Title: Chlorocebus sabaeus Thyroid hormone receptor interactor 13 (TRIP13)

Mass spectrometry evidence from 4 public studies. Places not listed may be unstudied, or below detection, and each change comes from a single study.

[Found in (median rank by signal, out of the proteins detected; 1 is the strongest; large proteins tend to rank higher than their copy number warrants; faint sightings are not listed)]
COS-7 cells | no. 510 of 7900 (1 study)
Vero E6 cells (Chlorocebus sabaeus with Severe acute respiratory syndrome coronavirus 2) | no. 910 of 4300 (3 studies, 740 to 1400)
Vero E6 cells | no. 1000 of 5100 (2 studies, 480 to 1500)